Caenorhabditis elegans CELE_F41E6.12 (DUF19 domain-containing protein)

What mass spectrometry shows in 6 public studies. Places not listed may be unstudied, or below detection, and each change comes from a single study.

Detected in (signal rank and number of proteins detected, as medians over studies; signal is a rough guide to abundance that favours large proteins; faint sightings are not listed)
adult worm — rank 1000 of 2100 (1 study)
whole body — rank 2700 of 5000 (2 studies, 2700 to 2800)
whole animal — rank 3200 of 5500 (2 studies, 2700 to 3600)

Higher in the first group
single whole adult Caenorhabditis elegans worms; adult day 10 vs adult day 5: 1.6-fold (n=10)
whole adult C. elegans worms; day 5 vs day 1 of adulthood, wild type: 2.1-fold (n=4)
whole adult Caenorhabditis elegans worms fed E. coli HT115; ncl-1 RNAi vs control RNAi at adult day 2: 1.5-fold (n=5)
whole adult Caenorhabditis elegans worms fed E. coli HT115; ncl-1 RNAi vs control RNAi at adult day 6: 1.5-fold (n=5)

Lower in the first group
single whole adult Caenorhabditis elegans worms; adult day 10 vs adult day 1: 2.1-fold (n=10)
single whole adult Caenorhabditis elegans worms; adult day 5 vs adult day 1: 3.6-fold (n=11)
whole day 5 adult Caenorhabditis elegans worms; rpn-6 RNAi vs empty vector RNAi: quantified only in Vector RNAi (n=3)